== PF3D7_1401200 (Lipoprotein) in Plasmodium falciparum ==

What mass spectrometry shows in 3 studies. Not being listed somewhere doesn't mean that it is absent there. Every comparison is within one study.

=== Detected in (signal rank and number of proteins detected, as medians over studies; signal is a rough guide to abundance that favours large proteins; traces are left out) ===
- cultured cells; rank 650 of 3500 (1 study)
- asexual blood stage (Plasmodium falciparum with Homo sapiens); rank 1400 of 5900 (1 study)
- gametocytes; rank 1400 of 4300 (1 study)

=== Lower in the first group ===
- DPL deletion vs wild type, day 9 [Plasmodium falciparum IGP2 gametocytes in cultured human red blood cells]: 1.6× (n=4)
- DPL deletion vs wild type, day 12 [Plasmodium falciparum IGP2 gametocytes in cultured human red blood cells]: 1.6× (n=4)